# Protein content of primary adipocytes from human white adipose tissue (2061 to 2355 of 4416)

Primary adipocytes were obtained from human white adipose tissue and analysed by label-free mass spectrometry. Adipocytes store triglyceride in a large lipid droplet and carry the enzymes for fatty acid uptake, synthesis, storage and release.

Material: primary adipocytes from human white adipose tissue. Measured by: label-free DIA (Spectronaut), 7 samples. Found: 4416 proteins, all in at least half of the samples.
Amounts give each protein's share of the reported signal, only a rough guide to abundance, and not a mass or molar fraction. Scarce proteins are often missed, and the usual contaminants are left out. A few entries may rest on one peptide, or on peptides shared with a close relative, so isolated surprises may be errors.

| rank | gene name | name | abundance (ppm) |
| --- | --- | --- | --- |
| 2061 | TLCD2 | TLC domain-containing protein 2 | 38 |
| 2062 | SFXN3 | Sideroflexin-3 | 38 |
| 2063 | TPM2 | Tropomyosin beta chain | 38 |
| 2064 | BABAM2 | BRISC and BRCA1-A complex member 2 | 38 |
| 2065 | KIFBP | KIF-binding protein | 37 |
| 2066 | MRPL11 | Large ribosomal subunit protein uL11m | 37 |
| 2067 | EMC3 | ER membrane protein complex subunit 3 | 37 |
| 2068 | SDR39U1 | Epimerase family protein SDR39U1 | 37 |
| 2069 | RETREG3 | Reticulophagy regulator 3 | 37 |
| 2070 | IGHG1 | Immunoglobulin heavy constant gamma 1 | 37 |
| 2071 | PNMA1 | Paraneoplastic antigen Ma1 | 37 |
| 2072 | COMMD3 | COMM domain-containing protein 3 | 37 |
| 2073 | SEC13 | Protein SEC13 homolog | 37 |
| 2074 | GBF1 | Golgi-specific brefeldin A-resistance guanine nucleotide exchange factor 1 | 37 |
| 2075 | MRPL53 | Large ribosomal subunit protein mL53 | 37 |
| 2076 | PTK2 | Focal adhesion kinase 1 | 37 |
| 2077 | MRPS22 | Small ribosomal subunit protein mS22 | 37 |
| 2078 | VPS16 | Vacuolar protein sorting-associated protein 16 homolog | 37 |
| 2079 | NPR1 | Atrial natriuretic peptide receptor 1 | 37 |
| 2080 | TJP2 | Tight junction protein 2 | 37 |
| 2081 | VPS28 | Vacuolar protein sorting-associated protein 28 homolog | 37 |
| 2082 | NIF3L1 | NIF3-like protein 1 | 37 |
| 2083 | EIF3J | Eukaryotic translation initiation factor 3 subunit J | 37 |
| 2084 | EIF4B | Eukaryotic translation initiation factor 4B | 37 |
| 2085 | AASS | Alpha-aminoadipic semialdehyde synthase, mitochondrial | 37 |
| 2086 | HIP1 | Huntingtin-interacting protein 1 | 37 |
| 2087 | THY1 | Thy-1 membrane glycoprotein | 37 |
| 2088 | CDC42BPA | Serine/threonine-protein kinase MRCK alpha | 37 |
| 2089 | STEAP2 | Metalloreductase STEAP2 | 37 |
| 2090 | HSBP1 | Heat shock factor-binding protein 1 | 37 |
| 2091 | TIMM21 | Mitochondrial import inner membrane translocase subunit Tim21 | 37 |
| 2092 | PGM2 | Phosphopentomutase | 37 |
| 2093 | NDUFA6 | NADH dehydrogenase [ubiquinone] 1 alpha subcomplex subunit 6 | 37 |
| 2094 | NLN | Neurolysin, mitochondrial | 37 |
| 2095 | GSR | Glutathione reductase, mitochondrial | 37 |
| 2096 | SEPTIN9 | Septin-9 | 37 |
| 2097 | NANS | N-acetylneuraminate-9-phosphate synthase | 37 |
| 2098 | RBBP4 | Histone-binding protein RBBP4 | 36 |
| 2099 | ITIH4 | Inter-alpha-trypsin inhibitor heavy chain H4 | 36 |
| 2100 | UBE3C | Ubiquitin-protein ligase E3C | 36 |
| 2101 | JUP | Junction plakoglobin | 36 |
| 2102 | VPS13D | Intermembrane lipid transfer protein VPS13D | 36 |
| 2103 | NSDHL | Sterol-4-alpha-carboxylate 3-dehydrogenase, decarboxylating | 36 |
| 2104 | CREB3L1 | Cyclic AMP-responsive element-binding protein 3-like protein 1 | 36 |
| 2105 | PPP2R2D | Serine/threonine-protein phosphatase 2A 55 kDa regulatory subunit B delta isoform | 36 |
| 2106 | TM9SF2 | Transmembrane 9 superfamily member 2 | 36 |
| 2107 | MRPL18 | Large ribosomal subunit protein uL18m | 36 |
| 2108 | BOK | Bcl-2-related ovarian killer protein | 36 |
| 2109 | APOH | Beta-2-glycoprotein 1 | 36 |
| 2110 | UFC1 | Ubiquitin-fold modifier-conjugating enzyme 1 | 36 |
| 2111 | RARS2 | Probable arginine--tRNA ligase, mitochondrial | 36 |
| 2112 | SFT2D2 | Vesicle transport protein SFT2B | 36 |
| 2113 | PTPRF | Receptor-type tyrosine-protein phosphatase F | 36 |
| 2114 | ROCK1 | Rho-associated protein kinase 1 | 36 |
| 2115 | NDUFV3 | NADH dehydrogenase [ubiquinone] flavoprotein 3, mitochondrial | 36 |
| 2116 | NME2P1 | Putative nucleoside diphosphate kinase | 36 |
| 2117 | ORM2 | Alpha-1-acid glycoprotein 2 | 36 |
| 2118 | BAG3 | BAG family molecular chaperone regulator 3 | 36 |
| 2119 | ABCB8 | Mitochondrial potassium channel ATP-binding subunit | 36 |
| 2120 | ATP11B | Phospholipid-transporting ATPase IF | 36 |
| 2121 | PTRH2 | Peptidyl-tRNA hydrolase 2, mitochondrial | 36 |
| 2122 | TOM1L1 | TOM1-like protein 1 | 36 |
| 2123 | SH3BGRL2 | SH3 domain-binding glutamic acid-rich-like protein 2 | 36 |
| 2124 | HNRNPH3 | Heterogeneous nuclear ribonucleoprotein H3 | 36 |
| 2125 | SURF1 | Surfeit locus protein 1 | 36 |
| 2126 | DICER1 | Endoribonuclease Dicer | 36 |
| 2127 | EMC2 | ER membrane protein complex subunit 2 | 35 |
| 2128 | SEL1L | Protein sel-1 homolog 1 | 35 |
| 2129 | MYH11 | Myosin-11 | 35 |
| 2130 | MTDH | Protein LYRIC | 35 |
| 2131 | HEXA | Beta-hexosaminidase subunit alpha | 35 |
| 2132 | UACA | Uveal autoantigen with coiled-coil domains and ankyrin repeats | 35 |
| 2133 | SYNPO | Synaptopodin | 35 |
| 2134 | ABCB6 | ATP-binding cassette sub-family B member 6 | 35 |
| 2135 | SRC | Proto-oncogene tyrosine-protein kinase Src | 35 |
| 2136 | CROCC | Rootletin | 35 |
| 2137 | POLDIP2 | Polymerase delta-interacting protein 2 | 35 |
| 2138 | TRIP10 | Cdc42-interacting protein 4 | 35 |
| 2139 | AMDHD2 | N-acetylglucosamine-6-phosphate deacetylase | 35 |
| 2140 | RAB12 | Ras-related protein Rab-12 | 35 |
| 2141 | WASHC4 | WASH complex subunit 4 | 35 |
| 2142 | CYP2U1 | Cytochrome P450 2U1 | 35 |
| 2143 | SEC16A | Protein transport protein Sec16A | 35 |
| 2144 | TIMM10B | Mitochondrial import inner membrane translocase subunit Tim10 B | 35 |
| 2145 | PIGT | GPI-anchor transamidase component PIGT | 35 |
| 2146 | PRORP | Mitochondrial ribonuclease P catalytic subunit | 35 |
| 2147 | PREP | Prolyl endopeptidase | 35 |
| 2148 | TACO1 | Translational activator of cytochrome c oxidase 1 | 35 |
| 2149 | PALLD | Palladin | 35 |
| 2150 | MACF1 | Isoform of Q9UPN3, Microtubule-actin cross-linking factor 1, isoforms 1/2/3/5 | 35 |
| 2151 | BNIP1 | Vesicle transport protein SEC20 | 35 |
| 2152 | DNAJB2 | DnaJ homolog subfamily B member 2 | 35 |
| 2153 | SNX9 | Sorting nexin-9 | 35 |
| 2154 | IGF2R | Cation-independent mannose-6-phosphate receptor | 35 |
| 2155 | NMT1 | Glycylpeptide N-tetradecanoyltransferase 1 | 35 |
| 2156 | DIABLO | Diablo IAP-binding mitochondrial protein | 35 |
| 2157 | CALCOCO1 | Calcium-binding and coiled-coil domain-containing protein 1 | 35 |
| 2158 | PIK3C2A | Phosphatidylinositol 4-phosphate 3-kinase C2 domain-containing subunit alpha | 35 |
| 2159 | DNAJB6 | DnaJ homolog subfamily B member 6 | 35 |
| 2160 | MAP7D1 | MAP7 domain-containing protein 1 | 35 |
| 2161 | PRCP | Lysosomal Pro-X carboxypeptidase | 35 |
| 2162 | MRPL13 | Large ribosomal subunit protein uL13m | 35 |
| 2163 | GATD1 | Glutamine amidotransferase-like class 1 domain-containing protein 1 | 34 |
| 2164 | BOLA2 | BolA-like protein 2 | 34 |
| 2165 | H2AX | Histone H2AX | 34 |
| 2166 | STIM1 | Stromal interaction molecule 1 | 34 |
| 2167 | THTPA | Thiamine-triphosphatase | 34 |
| 2168 | CSNK2A2 | Casein kinase II subunit alpha' | 34 |
| 2169 | CYFIP1 | Cytoplasmic FMR1-interacting protein 1 | 34 |
| 2170 | PHYKPL | 5-phosphohydroxy-L-lysine phospho-lyase | 34 |
| 2171 | LARP1 | La-related protein 1 | 34 |
| 2172 | APPL1 | DCC-interacting protein 13-alpha | 34 |
| 2173 | NAA35 | N-alpha-acetyltransferase 35, NatC auxiliary subunit | 34 |
| 2174 | DGAT2 | Diacylglycerol O-acyltransferase 2 | 34 |
| 2175 | MARK3 | MAP/microtubule affinity-regulating kinase 3 | 34 |
| 2176 | CPQ | Carboxypeptidase Q | 34 |
| 2177 | FUBP3 | Far upstream element-binding protein 3 | 34 |
| 2178 | CRK | Adapter molecule crk | 34 |
| 2179 | SH3D19 | SH3 domain-containing protein 19 | 34 |
| 2180 | UQCC3 | Ubiquinol-cytochrome-c reductase complex assembly factor 3 | 34 |
| 2181 | MYG1 | MYG1 exonuclease | 34 |
| 2182 | VPS4B | Vacuolar protein sorting-associated protein 4B | 34 |
| 2183 | TIPRL | TIP41-like protein | 34 |
| 2184 | DHTKD1 | 2-oxoadipate dehydrogenase complex component E1 | 34 |
| 2185 | SNX18 | Sorting nexin-18 | 34 |
| 2186 | CISD2 | CDGSH iron-sulfur domain-containing protein 2 | 34 |
| 2187 | RER1 | Protein RER1 | 34 |
| 2188 | CHMP4B | Charged multivesicular body protein 4b | 34 |
| 2189 | DECR2 | Peroxisomal 2,4-dienoyl-CoA reductase [(3E)-enoyl-CoA-producing] | 34 |
| 2190 | TMOD1 | Tropomodulin-1 | 34 |
| 2191 | FNTA | Protein farnesyltransferase/geranylgeranyltransferase type-1 subunit alpha | 34 |
| 2192 | LEMD2 | LEM domain-containing protein 2 | 34 |
| 2193 | EIF1AY | Eukaryotic translation initiation factor 1A, Y-chromosomal | 34 |
| 2194 | CCDC124 | Coiled-coil domain-containing protein 124 | 34 |
| 2195 | POLR2M | DNA-directed RNA polymerase II subunit GRINL1A, isoforms 4/5 | 34 |
| 2196 | RTCB | RNA-splicing ligase RtcB homolog | 34 |
| 2197 | EIF3L | Eukaryotic translation initiation factor 3 subunit L | 34 |
| 2198 | TIMM8B | Mitochondrial import inner membrane translocase subunit Tim8 B | 34 |
| 2199 | SH3GLB2 | Endophilin-B2 | 34 |
| 2200 | ALDH18A1 | Delta-1-pyrroline-5-carboxylate synthase | 33 |
| 2201 | VWF | von Willebrand factor | 33 |
| 2202 | AOX1 | Aldehyde oxidase | 33 |
| 2203 | ACTR10 | Actin-related protein 10 | 33 |
| 2204 | ZYX | Zyxin | 33 |
| 2205 | CAD | Multifunctional protein CAD | 33 |
| 2206 | EFTUD2 | 116 kDa U5 small nuclear ribonucleoprotein component | 33 |
| 2207 | ARMCX1 | Armadillo repeat-containing X-linked protein 1 | 33 |
| 2208 | SLC25A42 | Mitochondrial coenzyme A transporter SLC25A42 | 33 |
| 2209 | CCDC92 | Coiled-coil domain-containing protein 92 | 33 |
| 2210 | HIKESHI | Protein Hikeshi | 33 |
| 2211 | DRG1 | Developmentally-regulated GTP-binding protein 1 | 33 |
| 2212 | GCLM | Glutamate--cysteine ligase regulatory subunit | 33 |
| 2213 | LACTB2 | Endoribonuclease LACTB2 | 33 |
| 2214 | SRP54 | Signal recognition particle subunit SRP54 | 33 |
| 2215 | EIF5B | Eukaryotic translation initiation factor 5B | 33 |
| 2216 | TSC2 | Tuberin | 33 |
| 2217 | MYO1D | Unconventional myosin-Id | 33 |
| 2218 | UBXN6 | UBX domain-containing protein 6 | 33 |
| 2219 | FBXO3 | F-box only protein 3 | 33 |
| 2220 | MRPL41 | Large ribosomal subunit protein mL41 | 33 |
| 2221 | SRP68 | Signal recognition particle subunit SRP68 | 33 |
| 2222 | CDC5L | Cell division cycle 5-like protein | 33 |
| 2223 | CCDC50 | Coiled-coil domain-containing protein 50 | 33 |
| 2224 | FAM241A | Uncharacterized protein FAM241A | 33 |
| 2225 | ATP1A2 | Sodium/potassium-transporting ATPase subunit alpha-2 | 33 |
| 2226 | ACOX3 | Peroxisomal acyl-coenzyme A oxidase 3 | 33 |
| 2227 | RAB8B | Ras-related protein Rab-8B | 33 |
| 2228 | ODR4 | Protein odr-4 homolog | 33 |
| 2229 | ECHDC2 | Enoyl-CoA hydratase domain-containing protein 2, mitochondrial | 33 |
| 2230 | TRAPPC6B | Trafficking protein particle complex subunit 6B | 33 |
| 2231 | HSD17B11 | Estradiol 17-beta-dehydrogenase 11 | 33 |
| 2232 | COX17 | Cytochrome c oxidase copper chaperone | 33 |
| 2233 | P3H1 | Prolyl 3-hydroxylase 1 | 33 |
| 2234 | PPME1 | Protein phosphatase methylesterase 1 | 33 |
| 2235 | PPM1A | Protein phosphatase 1A | 33 |
| 2236 | PURB | Transcriptional regulator protein Pur-beta | 33 |
| 2237 | MRPL58 | Large ribosomal subunit protein mL62 | 33 |
| 2238 | RNF185 | E3 ubiquitin-protein ligase RNF185 | 33 |
| 2239 | CARS2 | Probable cysteine--tRNA ligase, mitochondrial | 33 |
| 2240 | FN3K | Fructosamine-3-kinase | 33 |
| 2241 | SIRT3 | NAD-dependent protein deacetylase sirtuin-3, mitochondrial | 33 |
| 2242 | SESTD1 | SEC14 domain and spectrin repeat-containing protein 1 | 33 |
| 2243 | SLC37A4 | Glucose-6-phosphate exchanger SLC37A4 | 33 |
| 2244 | NUCB1 | Nucleobindin-1 | 33 |
| 2245 | SF3B3 | Splicing factor 3B subunit 3 | 33 |
| 2246 | GNG12 | Guanine nucleotide-binding protein G(I)/G(S)/G(O) subunit gamma-12 | 33 |
| 2247 | RPL36A | Large ribosomal subunit protein eL42 | 33 |
| 2248 | HSPH1 | Heat shock protein 105 kDa | 33 |
| 2249 | SLC44A1 | Choline transporter-like protein 1 | 33 |
| 2250 | GFUS | GDP-L-fucose synthase | 33 |
| 2251 | ATP1B3 | Sodium/potassium-transporting ATPase subunit beta-3 | 33 |
| 2252 | SNX12 | Sorting nexin-12 | 32 |
| 2253 | PLXDC2 | Plexin domain-containing protein 2 | 32 |
| 2254 | RBKS | Ribokinase | 32 |
| 2255 | C2CD2 | C2 domain-containing protein 2 | 32 |
| 2256 | SLC25A6 | ADP/ATP translocase 3 | 32 |
| 2257 | ALDH16A1 | Aldehyde dehydrogenase family 16 member A1 | 32 |
| 2258 | CPNE2 | Copine-2 | 32 |
| 2259 | MSRB2 | Methionine-R-sulfoxide reductase B2, mitochondrial | 32 |
| 2260 | NDUFAF3 | NADH dehydrogenase [ubiquinone] 1 alpha subcomplex assembly factor 3 | 32 |
| 2261 | ABCC4 | ATP-binding cassette sub-family C member 4 | 32 |
| 2262 | FAM120A | Constitutive coactivator of PPAR-gamma-like protein 1 | 32 |
| 2263 | MRPL37 | Large ribosomal subunit protein mL37 | 32 |
| 2264 | GMPPA | Mannose-1-phosphate guanylyltransferase regulatory subunit alpha | 32 |
| 2265 | KRAS | GTPase KRas | 32 |
| 2266 | ABHD11 | sn-1-specific diacylglycerol lipase ABHD11 | 32 |
| 2267 | ARHGEF7 | Isoform of Q14155, Rho guanine nucleotide exchange factor 7 | 32 |
| 2268 | DBN1 | Drebrin | 32 |
| 2269 | FN3KRP | Ketosamine-3-kinase | 32 |
| 2270 | CDH13 | Cadherin-13 | 32 |
| 2271 | GPAA1 | GPI-anchor transamidase component GPAA1 | 32 |
| 2272 | DEK | Protein DEK | 32 |
| 2273 | CRADD | Death domain-containing protein CRADD | 32 |
| 2274 | PABPC4 | Polyadenylate-binding protein 4 | 32 |
| 2275 | MRPS9 | Small ribosomal subunit protein uS9m | 32 |
| 2276 | PLOD3 | Multifunctional procollagen lysine hydroxylase and glycosyltransferase LH3 | 32 |
| 2277 | MFN2 | Mitofusin-2 | 32 |
| 2278 | UBE2H | Ubiquitin-conjugating enzyme E2 H | 32 |
| 2279 | PRMT1 | Protein arginine N-methyltransferase 1 | 32 |
| 2280 | SCYL1 | N-terminal kinase-like protein | 32 |
| 2281 | TIMMDC1 | Complex I assembly factor TIMMDC1, mitochondrial | 32 |
| 2282 | TWF2 | Twinfilin-2 | 32 |
| 2283 | RAB4A | Ras-related protein Rab-4A | 32 |
| 2284 | FDXR | NADPH:adrenodoxin oxidoreductase, mitochondrial | 32 |
| 2285 | MRPS27 | Small ribosomal subunit protein mS27 | 32 |
| 2286 | UBE2Z | Ubiquitin-conjugating enzyme E2 Z | 32 |
| 2287 | TWF1 | Twinfilin-1 | 32 |
| 2288 | ARHGDIB | Rho GDP-dissociation inhibitor 2 | 32 |
| 2289 | IGHA2 | Isoform of P01877, Immunoglobulin heavy constant alpha 2 | 32 |
| 2290 | FDPS | Farnesyl pyrophosphate synthase | 32 |
| 2291 | HERC4 | Probable E3 ubiquitin-protein ligase HERC4 | 32 |
| 2292 | CACYBP | Calcyclin-binding protein | 32 |
| 2293 | CUL5 | Cullin-5 | 32 |
| 2294 | CLPP | ATP-dependent Clp protease proteolytic subunit, mitochondrial | 32 |
| 2295 | EIF3M | Eukaryotic translation initiation factor 3 subunit M | 32 |
| 2296 | PSPH | Phosphoserine phosphatase | 32 |
| 2297 | C1orf198 | Uncharacterized protein C1orf198 | 32 |
| 2298 | STAT6 | Signal transducer and activator of transcription 6 | 32 |
| 2299 | FUBP1 | Far upstream element-binding protein 1 | 32 |
| 2300 | DLG1 | Disks large homolog 1 | 32 |
| 2301 | CTNND1 | Catenin delta-1 | 32 |
| 2302 | PDK2 | [Pyruvate dehydrogenase (acetyl-transferring)] kinase isozyme 2, mitochondrial | 32 |
| 2303 | PBDC1 | Protein PBDC1 | 32 |
| 2304 | ARHGEF2 | Rho guanine nucleotide exchange factor 2 | 32 |
| 2305 | NECAP2 | Adaptin ear-binding coat-associated protein 2 | 32 |
| 2306 | DUSP23 | Dual specificity protein phosphatase 23 | 32 |
| 2307 | TOMM40L | Mitochondrial import receptor subunit TOM40B | 32 |
| 2308 | CYP20A1 | Cytochrome P450 20A1 | 32 |
| 2309 | SEC63 | Translocation protein SEC63 homolog | 32 |
| 2310 | MRGPRF | Mas-related G-protein coupled receptor member F | 32 |
| 2311 | ARHGEF10 | Rho guanine nucleotide exchange factor 10 | 32 |
| 2312 | USE1 | Vesicle transport protein USE1 | 32 |
| 2313 | RPL36AL | Ribosomal protein eL42-like | 32 |
| 2314 | CCDC22 | Coiled-coil domain-containing protein 22 | 31 |
| 2315 | LSM3 | U6 snRNA-associated Sm-like protein LSm3 | 31 |
| 2316 | PRAF2 | PRA1 family protein 2 | 31 |
| 2317 | EIPR1 | EARP and GARP complex-interacting protein 1 | 31 |
| 2318 | SEC24A | Protein transport protein Sec24A | 31 |
| 2319 | WASH3P/WASH2P | Putative WAS protein family homolog 3 | 31 |
| 2320 | FRMD4A | FERM domain-containing protein 4A | 31 |
| 2321 | SNRPA1 | U2 small nuclear ribonucleoprotein A' | 31 |
| 2322 | RGN | Regucalcin | 31 |
| 2323 | ATP6V1A | V-type proton ATPase catalytic subunit A | 31 |
| 2324 | PLCG1 | 1-phosphatidylinositol 4,5-bisphosphate phosphodiesterase gamma-1 | 31 |
| 2325 | HMCN1 | Hemicentin-1 | 31 |
| 2326 | TBCD | Tubulin-specific chaperone D | 31 |
| 2327 | PXMP2 | Peroxisomal membrane protein 2 | 31 |
| 2328 | ABCD1 | ATP-binding cassette sub-family D member 1 | 31 |
| 2329 | S100A9 | Protein S100-A9 | 31 |
| 2330 | PRKAB1 | 5'-AMP-activated protein kinase subunit beta-1 | 31 |
| 2331 | COG7 | Conserved oligomeric Golgi complex subunit 7 | 31 |
| 2332 | VAC14 | Protein VAC14 homolog | 31 |
| 2333 | NTM | Neurotrimin | 31 |
| 2334 | NUDT2 | Bis(5'-nucleosyl)-tetraphosphatase [asymmetrical] | 31 |
| 2335 | ADD3 | Gamma-adducin | 31 |
| 2336 | IWS1 | Protein IWS1 homolog | 31 |
| 2337 | PPP1R21 | Protein phosphatase 1 regulatory subunit 21 | 31 |
| 2338 | PPP2R5A | Serine/threonine-protein phosphatase 2A 56 kDa regulatory subunit alpha isoform | 31 |
| 2339 | ACP1 | Low molecular weight phosphotyrosine protein phosphatase | 31 |
| 2340 | PTPRM | Receptor-type tyrosine-protein phosphatase mu | 31 |
| 2341 | WDR26 | Isoform of Q9H7D7, WD repeat-containing protein 26 | 31 |
| 2342 | PTPMT1 | Phosphatidylglycerophosphatase and protein-tyrosine phosphatase 1 | 31 |
| 2343 | RBP7 | Retinoid-binding protein 7 | 31 |
| 2344 | NUP155 | Nuclear pore complex protein Nup155 | 31 |
| 2345 | UNC45A | Protein unc-45 homolog A | 31 |
| 2346 | NAE1 | NEDD8-activating enzyme E1 regulatory subunit | 31 |
| 2347 | MRPS2 | Small ribosomal subunit protein uS2m | 31 |
| 2348 | MANF | Mesencephalic astrocyte-derived neurotrophic factor | 31 |
| 2349 | FIBIN | Fin bud initiation factor homolog | 31 |
| 2350 | RCN2 | Reticulocalbin-2 | 31 |
| 2351 | DDX17 | Probable ATP-dependent RNA helicase DDX17 | 31 |
| 2352 | TOR1A | Torsin-1A | 31 |
| 2353 | GATD3 | Glutamine amidotransferase-like class 1 domain-containing protein 3, mitochondrial | 31 |
| 2354 | ADRA2A | Alpha-2A adrenergic receptor | 31 |
| 2355 | SCO2 | Protein SCO2 homolog, mitochondrial | 31 |